Mus musculus Splicing factor 3B subunit 3 (Sf3b3) (entries 1 to 228 of 456)

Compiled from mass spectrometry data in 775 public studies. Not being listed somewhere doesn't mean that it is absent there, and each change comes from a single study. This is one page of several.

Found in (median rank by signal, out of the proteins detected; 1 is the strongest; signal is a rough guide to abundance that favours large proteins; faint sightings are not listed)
* activated CD4+ T cells: no. 59 of 4600 (2 studies, 53 to 65)
* dendritic cells: no. 25 of 560 (1 study)
* NSC-34 cells: no. 110 of 6300 (1 study)
* ML-1 cells: no. 140 of 7000 (1 study)
* activated B cells: no. 160 of 7800 (2 studies, 100 to 210)
* LLC cells: no. 140 of 5500 (1 study)
* N9 microglia: no. 150 of 6300 (1 study)
* B16-F10 cells: no. 160 of 7400 (1 study)
* muscle satellite cells: no. 100 of 2700 (1 study)
* spleen B cells: no. 150 of 5900 (2 studies, 150 to 160)
* retinal progenitor cells: no. 140 of 4700 (1 study)
* embryo head: no. 180 of 7400 (1 study)
* B cells: no. 170 of 6000 (3 studies, 160 to 190)
* middle cerebral artery: no. 73 of 1100 (1 study)
* Th2 cells: no. 190 of 7200 (2 studies, 110 to 270)
* neocortex: no. 170 of 5100 (1 study)
* B16 cells: no. 180 of 5600 (1 study)
* pancreatic epithelial cells: no. 190 of 5400 (1 study)
* blood progenitor cells: no. 230 of 8300 (1 study)
* lymph node T cells: no. 220 of 7000 (1 study)
* bone marrow pro/pre-B cells: no. 170 of 4200 (1 study)
* fibroblasts: no. 220 of 6400 (2 studies, 190 to 240)
* naive CD4+ T cells: no. 160 of 3500 (4 studies, 52 to 270)
* spermatogonia: no. 210 of 5900 (2 studies, 190 to 230)
* somites: no. 240 of 7500 (1 study)
* T cells: no. 210 of 5100 (4 studies, 150 to 480)
* anterior presomitic mesoderm: no. 260 of 7500 (1 study)
* MutuDC cells: no. 240 of 6400 (1 study)
* spleen T cells: no. 170 of 3300 (1 study)
* kidney medullary cells: no. 200 of 4200 (1 study)
* Ba/F3 cells: no. 220 of 4900 (3 studies, 140 to 220)
* posterior presomitic mesoderm: no. 270 of 7400 (1 study)
* AML cells: no. 230 of 5600 (1 study)
* Th17 cells: no. 220 of 4600 (2 studies, 210 to 220)
* spinal cord stem cell cultures: no. 230 of 4900 (1 study)
* T-cell blasts: no. 210 of 4100 (1 study)
* spermatocytes: no. 270 of 7000 (1 study)
* ovary: no. 270 of 6900 (2 studies, 130 to 410)
* activated splenocytes: no. 230 of 5000 (1 study)
* cortical neurons (Mus musculus with West Nile virus): no. 230 of 4800 (1 study)
* colon epithelium (Mus musculus with Citrobacter rodentium): no. 270 of 6300 (1 study)
* naive CD8+ T cells: no. 250 of 4700 (2 studies, 210 to 290)
* inhibitory forebrain neurons: no. 220 of 3800 (1 study)
* CD4+ T cells: no. 280 of 6100 (9 studies, middle half 260 to 420)
* cytotoxic T cells: no. 300 of 6600 (5 studies, 220 to 370)
* blood basophils: no. 230 of 3700 (1 study)
* forebrain: no. 330 of 7600 (1 study)
* mIMCD-3 cells: no. 270 of 5100 (2 studies, 180 to 370)
* lineage-negative bone marrow cells: no. 240 of 4000 (1 study)
* head: no. 310 of 5800 (1 study)
* MH22a cells: no. 320 of 6300 (1 study)
* gastruloids: no. 290 of 5000 (1 study)
* cortical astrocytes: no. 330 of 6500 (1 study)
* forebrain excitatory neurons: no. 280 of 4700 (1 study)
* tail tendon: no. 200 of 2300 (1 study)
* CD8+ T cells: no. 340 of 6500 (15 studies, middle half 270 to 630)
* lung tumor: no. 300 of 5000 (2 studies, 210 to 380)
* Y1 cells: no. 250 of 3400 (1 study)
* skeletal muscle endothelial cells: no. 120 of 810 (1 study)
* lung adenocarcinoma cells: no. 330 of 5500 (1 study)
* Hoxb8-FL cells: no. 220 of 2600 (1 study)
* spinal cord neural stem cells: no. 330 of 5400 (1 study)
* alveolar type 2 cells: no. 280 of 3700 (1 study)
* KPK cells: no. 280 of 3700 (1 study)
* preCFU-E bone marrow progenitors: no. 310 of 4400 (1 study)
* muscle stem cells: no. 360 of 5900 (2 studies, 67 to 660)
* splenic CD4+ T cells: no. 200 of 1700 (1 study)
* NCU10K cells: no. 290 of 3600 (1 study)
* preMegE bone marrow progenitors: no. 320 of 4200 (1 study)
* neural retina: no. 390 of 6200 (2 studies, 380 to 410)
* spinal cord macrophages: no. 470 of 8400 (1 study)
* hepatoma cells: no. 480 of 8600 (1 study)
* embryonic stem cells: no. 370 of 4900 (26 studies, middle half 300 to 460)
* glomeruli: no. 520 of 9700 (1 study)
* neuroblastoma tumor: no. 480 of 8200 (2 studies, 450 to 520)
* liver endothelial cells: no. 340 of 4100 (1 study)
* KP-1 cells: no. 330 of 3600 (1 study)
* iKras PDAC cells: no. 390 of 5100 (1 study)
* colon epithelial cells: no. 380 of 4700 (5 studies, 180 to 560)
* lung neutrophils: no. 350 of 4000 (2 studies, 340 to 360)
* hematopoietic stem cells: no. 220 of 1500 (3 studies, 160 to 350)
* bone marrow inflammatory monocytes: no. 460 of 6700 (1 study)
* dorsal root ganglion macrophages: no. 240 of 1900 (1 study)
* LM3 cells: no. 440 of 5800 (1 study)
* round spermatids: no. 460 of 6100 (2 studies, 300 to 620)
* skin fibroblasts: no. 430 of 5400 (1 study)
* pre-B cells: no. 320 of 3000 (2 studies, 260 to 390)
* primary myoblasts: no. 420 of 5000 (2 studies, 280 to 560)
* ileum: no. 370 of 3800 (2 studies, 290 to 450)
* testis: no. 440 of 5200 (9 studies, middle half 310 to 590)
* natural killer cells: no. 420 of 4600 (2 studies, 170 to 660)
* spleen: no. 480 of 6100 (13 studies, middle half 360 to 790)
* pluripotent stem cells: no. 520 of 7000 (1 study)
* MEF cells: no. 450 of 5100 (1 study)
* glomerular endothelial cells: no. 400 of 4000 (1 study)
* bone marrow monocytes: no. 420 of 4100 (1 study)
* distal colon: no. 500 of 6000 (1 study)
* cortical thymic epithelial cells: no. 360 of 2900 (1 study)
* neural progenitor cells: no. 320 of 2400 (3 studies, 270 to 320)
* IMG microglial cells: no. 590 of 7700 (2 studies, 520 to 660)
* lung fibroblasts: no. 570 of 7100 (1 study)
* proximal colon: no. 530 of 5900 (1 study)
* NIH-3T3 cells: no. 450 of 4300 (9 studies, middle half 440 to 500)
* marginal zone B cells: no. 480 of 4900 (1 study)
* splenic marginal zone B cells: no. 490 of 4900 (1 study)
* mini-oocytes: no. 540 of 6000 (1 study)
* back skin dermis: no. 310 of 1900 (1 study)
* podocytes: no. 530 of 5500 (2 studies, 470 to 590)
* preosteoclasts: no. 530 of 5600 (1 study)
* J774A.1 cells: no. 550 of 5900 (1 study)
* CLU177 cells: no. 460 of 4100 (1 study)
* Neuro-2a cells: no. 520 of 5200 (4 studies, 320 to 890)
* leukemia stem cells: no. 570 of 6100 (2 studies, 360 to 780)
* bone marrow neutrophils: no. 470 of 4000 (3 studies, 290 to 640)
* peritoneal mast cells: no. 510 of 4700 (1 study)
* lung endothelial cells: no. 220 of 900 (1 study)
* EpH4 cells: no. 310 of 1800 (1 study)
* intestinal organoids: no. 500 of 4600 (3 studies, 410 to 600)
* ear dermis: no. 330 of 2000 (1 study)
* synovial fluid cells: no. 420 of 3100 (1 study)
* small intestine: no. 590 of 6000 (2 studies, 300 to 880)
* microglia: no. 570 of 5600 (10 studies, middle half 550 to 640)
* intestinal epithelial cells: no. 650 of 7300 (1 study)
* liver sinusoidal endothelial cells: no. 630 of 6500 (1 study)
* heart endothelial cells: no. 220 of 820 (1 study)
* mesangial cells: no. 460 of 3500 (1 study)
* γδT17 cells: no. 630 of 6100 (1 study)
* colon (Mus musculus with Citrobacter rodentium): no. 560 of 4700 (1 study)
* immortalized bone marrow-derived macrophages: no. 560 of 4800 (4 studies, 330 to 1200)
* cardiac outflow tract: no. 650 of 6200 (1 study)
* CT26 cells: no. 380 of 2100 (1 study)
* thymus: no. 740 of 7800 (3 studies, 510 to 900)
* embryonic cerebral cortex: no. 660 of 6200 (2 studies, 580 to 730)
* osteoclasts: no. 500 of 3400 (1 study)
* cortical cultures (Mus musculus with Human alphaherpesvirus 1): no. 550 of 4100 (1 study)
* E0771 cells: no. 670 of 6000 (1 study)
* rod photoreceptors: no. 280 of 1100 (1 study)
* lung tumor-derived cells: no. 370 of 1800 (1 study)
* cerebral microvessels: no. 420 of 2300 (1 study)
* bone marrow: no. 450 of 2600 (5 studies, 370 to 1000)
* Hoxb8 progenitor cells: no. 610 of 4800 (1 study)
* activated T cells: no. 420 of 2300 (1 study)
* neural stem cells: no. 530 of 3600 (4 studies, 240 to 760)
* thalamus: no. 840 of 8800 (1 study)
* CGR8 cells: no. 700 of 6000 (1 study)
* fetal liver HSPCs: no. 550 of 3800 (1 study)
* colon absorptive progenitor cells: no. 370 of 1600 (1 study)
* embryonic fibroblasts: no. 630 of 4800 (26 studies, middle half 430 to 750)
* induced regulatory T cells: no. 560 of 3800 (1 study)
* alveolar macrophages: no. 580 of 4000 (1 study)
* BV-2 cells: no. 720 of 6000 (5 studies, 560 to 1100)
* small cell lung cancer cells: no. 710 of 5700 (1 study)
* lens: no. 520 of 3100 (2 studies, 410 to 620)
* colon crypt stem cells: no. 380 of 1600 (1 study)
* blastocyst: no. 630 of 4200 (5 studies, 410 to 810)
* cortical cultures: no. 500 of 2700 (2 studies, 450 to 560)
* Pfa1 cells: no. 630 of 4100 (1 study)
* astrocytes: no. 830 of 6800 (2 studies, 690 to 980)
* nucleus pulposus: no. 660 of 4300 (1 study)
* BMA3.1A7 cells: no. 760 of 5500 (1 study)
* brain endothelial cells: no. 570 of 3100 (7 studies, 220 to 1100)
* embryo: no. 760 of 5400 (2 studies, 280 to 1200)
* AML12 cells: no. 660 of 4100 (3 studies, 260 to 870)
* cone photoreceptors: no. 350 of 1100 (1 study)
* MIN6 cells: no. 790 of 5600 (2 studies, 530 to 1000)
* hematopoietic progenitor cells: no. 850 of 6600 (1 study)
* paw skin: no. 880 of 6900 (2 studies, 790 to 970)
* calvaria: no. 720 of 4600 (1 study)
* pancreatic cancer cells: no. 900 of 7100 (1 study)
* retina: no. 600 of 3100 (15 studies, middle half 380 to 810)
* Paneth cells: no. 730 of 4600 (1 study)
* diaphragm: no. 850 of 6100 (1 study)
* dentate gyrus granule cell layer: no. 670 of 3700 (1 study)
* hepatocytes: no. 890 of 6600 (3 studies, 880 to 920)
* mammary tumor cells: no. 580 of 2800 (2 studies, 400 to 760)
* cortical GFP-negative cells: no. 690 of 3900 (2 studies, 450 to 930)
* peritoneal exudate cells: no. 760 of 4700 (1 study)
* back skin: no. 660 of 3600 (1 study)
* forepaw: no. 650 of 3500 (1 study)
* C2C12 cells: no. 870 of 6100 (2 studies, 700 to 1000)
* forearm bone: no. 890 of 6400 (1 study)
* bone marrow-derived macrophages: no. 740 of 4300 (12 studies, middle half 470 to 1200)
* colon enterocytes: no. 440 of 1500 (1 study)
* granulosa cells: no. 640 of 3200 (1 study)
* RAW264.7 cells: no. 790 of 4900 (5 studies, 330 to 1800)
* kidney glomerulus: no. 1100 of 8800 (1 study)
* bEnd.3 cells: no. 830 of 5300 (2 studies, 430 to 1200)
* cancer-associated fibroblasts: no. 860 of 5500 (1 study)
* intestine: no. 900 of 6000 (4 studies, 380 to 1600)
* cardiac endothelial cells: no. 540 of 2100 (1 study)
* Paneth cells (Mus musculus with Salmonella enterica): no. 800 of 4600 (1 study)
* pancreatic cancer organoids: no. 840 of 5100 (1 study)
* reprogrammed hepatocytes: no. 730 of 3800 (1 study)
* gastric epithelial cells: no. 790 of 4400 (1 study)
* small intestine epithelium: no. 780 of 4200 (2 studies, 630 to 940)
* bone marrow-derived dendritic cells (Mus musculus with Murine coronavirus): no. 610 of 2600 (1 study)
* femur: no. 950 of 6200 (1 study)
* large intestine: no. 1000 of 7300 (1 study)
* pericytes: no. 860 of 5000 (1 study)
* PMJ2-R cells: no. 240 of 370 (1 study)
* glomerulus: no. 810 of 4200 (5 studies, 630 to 2500)
* RAW264.7 cells (Mus musculus with Streptococcus suis): no. 660 of 2800 (1 study)
* intestinal crypt (Paneth cell-enriched): no. 400 of 1000 (1 study)
* stomach: no. 1100 of 7700 (3 studies, 920 to 1400)
* blood myeloid cells: no. 980 of 6000 (1 study)
* tenocytes: no. 1000 of 6200 (1 study)
* splenic red pulp macrophages: no. 1000 of 6400 (1 study)
* sublingual gland: no. 790 of 3900 (1 study)
* pelvis: no. 1000 of 6100 (1 study)
* type II pneumocytes: no. 520 of 1600 (1 study)
* submandibular gland: no. 810 of 3900 (1 study)
* colon tuft cells: no. 380 of 830 (1 study)
* jejunum: no. 970 of 5400 (3 studies, 680 to 1000)
* bone marrow-derived dendritic cells: no. 710 of 2900 (2 studies, 640 to 780)
* colon secretory progenitor cells: no. 440 of 1100 (1 study)
* hepatocellular carcinoma tumor: no. 440 of 1100 (1 study)
* peritoneal macrophages: no. 1100 of 6800 (1 study)
* cultured microglia: no. 1100 of 7000 (1 study)
* full-grown oocytes: no. 840 of 3800 (2 studies, 730 to 950)
* macrophages: no. 1000 of 5500 (2 studies, 740 to 1300)
* intestinal villus: no. 450 of 1000 (1 study)
* lung: no. 1000 of 5400 (20 studies, middle half 760 to 1300)
* lymph node fibroblastic reticular cells: no. 740 of 2800 (1 study)
* hippocampal neurons: no. 1200 of 7300 (2 studies, 1100 to 1300)
* Hoxb8-derived neutrophils: no. 890 of 3900 (1 study)
* prefrontal cortex: no. 1100 of 5600 (4 studies, 780 to 1900)
* cortical neurons: no. 1000 of 4900 (9 studies, middle half 610 to 1300)
* intestinal smooth muscle: no. 460 of 960 (1 study)